**Danio rerio Ceramide synthase 2 (cers2b)**

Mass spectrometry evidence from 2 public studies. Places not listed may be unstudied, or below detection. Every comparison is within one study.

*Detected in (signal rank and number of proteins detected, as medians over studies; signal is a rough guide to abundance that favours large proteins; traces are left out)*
PAC2 cells; rank 2800 of 6400 (1 study)
larval trunk; rank 4300 of 6800 (1 study)

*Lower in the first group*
day 28 (late stationary phase) vs day 4 (early exponential phase) — zebrafish PAC2 embryonic cell line cultured cells — 1.6x (n=3)